## SDH7B (Succinate dehydrogenase subunit 7B, mitochondrial), Arabidopsis thaliana

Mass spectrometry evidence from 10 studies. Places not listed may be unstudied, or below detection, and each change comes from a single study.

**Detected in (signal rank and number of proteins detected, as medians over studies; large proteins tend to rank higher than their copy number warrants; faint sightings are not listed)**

cultured cells [no. 1300 of 4700 (2 studies, 810 to 1700)]
seed [no. 2500 of 7800 (1 study)]
whole plant [no. 2800 of 6500 (3 studies, 1700 to 2900)]
root [no. 3700 of 7800 (2 studies, 3600 to 3700)]

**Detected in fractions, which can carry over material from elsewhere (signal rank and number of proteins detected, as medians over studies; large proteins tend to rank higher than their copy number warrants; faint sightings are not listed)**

seed, polysomes [no. 1300 of 5300 (1 study)]

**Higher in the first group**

Cvi-0 vs Col-0, imbibed seeds, polysomal fraction — seeds of Arabidopsis thaliana accession Cvi-0 vs seeds of Arabidopsis thaliana accession Col-0 — 2.5x (n=3)
lon1-1 mutant vs wild type Col-0 — 8-day-old dark-grown seedlings of Arabidopsis thaliana — 11x (n=3)
nitrogen starvation vs control with nitrogen, in atg5 knockout — Arabidopsis thaliana plants — 4x (n=4)

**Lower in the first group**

nitrogen starvation vs control with nitrogen, in atg8 nine-gene mutant — Arabidopsis thaliana plants — quantified only in atg8 control (n=4)